Title: AP2 domain transcription factor AP2-L, putative (PF3D7_0730300) in Plasmodium falciparum [Q8IBF6]

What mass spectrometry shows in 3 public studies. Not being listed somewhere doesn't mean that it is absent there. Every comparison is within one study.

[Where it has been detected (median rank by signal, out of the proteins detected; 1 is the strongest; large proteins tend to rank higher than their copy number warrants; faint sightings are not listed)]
- asexual blood stage (Plasmodium falciparum with Homo sapiens) — #1700 of 5900 (1 study)
- cultured cells — #1600 of 3500 (1 study)

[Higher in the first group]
- Plasmodium falciparum gametocytes in cultured human red blood cells; GD1 knockout vs wild type, day 3: 1.8x (n=5)